PSME1 Proteasome activator complex subunit 1 in Felis catus

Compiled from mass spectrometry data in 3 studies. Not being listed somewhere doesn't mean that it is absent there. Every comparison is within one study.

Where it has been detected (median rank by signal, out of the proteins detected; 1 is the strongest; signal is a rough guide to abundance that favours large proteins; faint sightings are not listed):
  blood serum: #410 of 1600 (1 study)
  renal cortex: #530 of 2600 (1 study)
  oocytes: #620 of 3200 (1 study)
  renal medulla: #660 of 2400 (1 study)